PC 20:0_16:0

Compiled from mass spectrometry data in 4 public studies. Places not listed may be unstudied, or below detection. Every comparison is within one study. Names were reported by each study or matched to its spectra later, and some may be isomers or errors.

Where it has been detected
- skeletal muscle (Danio rerio)  1 study
- MIA PaCa-2 cells (Homo sapiens)  1 study
- lung (Mus musculus)  1 study
- lung (Mus musculus with Mycobacterium tuberculosis)  1 study
- bone marrow-derived macrophages (Mus musculus)  1 study